== cavin4a (Caveolae-associated protein 4a), Danio rerio ==

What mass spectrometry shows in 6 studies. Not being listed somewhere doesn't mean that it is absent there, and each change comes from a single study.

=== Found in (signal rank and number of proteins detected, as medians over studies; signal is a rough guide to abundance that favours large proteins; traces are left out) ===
* larval trunk | no. 280 of 5700 (1 study)
* embryo | no. 890 of 7700 (1 study)
* larva | no. 460 of 1300 (3 studies, 340 to 660)
* atrium | no. 3600 of 5300 (1 study)